## yeiP – Elongation factor P-like protein in Escherichia coli

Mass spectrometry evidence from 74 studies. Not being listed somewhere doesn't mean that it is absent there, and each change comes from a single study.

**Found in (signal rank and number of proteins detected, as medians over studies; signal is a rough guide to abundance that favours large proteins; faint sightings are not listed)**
- cultured cells (Escherichia coli with Escherichia virus T7) — #460 of 2700 (1 study)
- biofilm — #500 of 2100 (2 studies, 390 to 610)
- cultured cells (Escherichia coli with Escherichia phage hildybeyeler) — #540 of 2400 (1 study)
- cultured cells — #510 of 1700 (66 studies, middle half 420 to 630)
- adhered cells — #400 of 950 (1 study)
- cultured cells (Escherichia coli with Eggerthella lenta) — #480 of 1300 (1 study)
- cultured cells (Escherichia coli with Piromyces finnis) — #700 of 1600 (1 study)

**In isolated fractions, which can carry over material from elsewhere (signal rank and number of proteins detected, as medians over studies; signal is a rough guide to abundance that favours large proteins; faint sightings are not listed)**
- cultured cells, insoluble fraction — #340 of 2100 (1 study)
- cultured cells, soluble fraction — #560 of 2100 (1 study)

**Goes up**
- L31 deletion vs wild type — Escherichia coli K-12 MG1655 cells — 1.5x (n=3)
- 90 min outgrowth vs stationary phase (0 min) — Escherichia coli K-12 cells growing in LB — 2.7x (n=2)
- nitroxoline-resistant mutant M7 vs wild type — Escherichia coli ATCC 25922 grown to early stationary phase in Mueller-Hinton broth — 1.7x (n=4)
- EPEC-0 infection (2 h) vs uninfected — human SNU-C5 colorectal cancer cells — 7.1x (n=2)
- EPEC-1 infection (2 h) vs uninfected — human SNU-C5 colorectal cancer cells — 41x (n=2)
- EPEC-2 infection (2 h) vs uninfected — human SNU-C5 colorectal cancer cells — 35x (n=2)
- EPEC-1 TirAA infection (2 h) vs uninfected — human SNU-C5 colorectal cancer cells — 52x (n=2)

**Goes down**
- editing-deficient IleRS vs wild-type IleRS, both with clpB deletion and norvaline added — Escherichia coli K-12 cells — 1.8x (n=4)
- norvaline added vs no addition, editing-deficient IleRS with clpB deletion — Escherichia coli K-12 cells — 2.2x (n=4)
- periplasmic hGH production (DsbA signal peptide) vs empty vector — Escherichia coli W3110 Δrha cells carrying a rhamnose-inducible expression vector, grown in LB — quantified only in empty vector (n=3)
- periplasmic hGH production (PhoA signal peptide) vs empty vector — Escherichia coli W3110 Δrha cells carrying a rhamnose-inducible expression vector, grown in LB — quantified only in empty vector (n=3)
- early stationary phase vs exponential phase — Escherichia coli K-12 DH5α cells grown in M9LB medium — 1.5x (n=3)
- exponential phase vs lag phase — OOPS interphase (protein-RNA adducts) from UV-cross-linked Escherichia coli K-12 DH5α cells grown in M9LB medium — 1.4x (n=3)
- sdsR deletion vs wild type — Escherichia coli K-12 MG1655 cells grown in Gutnick minimal medium and nitrogen-starved for 24 h — 1.5x (n=3)
- evolved K4Me1 vs K4e parental strain, during mevalonate production — engineered formatotrophic Escherichia coli K4 strains carrying the mevalonate pathway plasmid — 1.6x (n=4)
- stationary phase (22 h) vs exponential phase (3 h) — Escherichia coli BLR(DE3) cells grown in Luria Bertani broth — 3.9x (n=5)

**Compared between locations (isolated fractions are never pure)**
- Tris/Triton X-100-soluble fraction vs Tris-soluble fraction — Escherichia coli K-12 MG1655 cells grown in LB to early stationary phase — quantified only in Tris-soluble (n=3)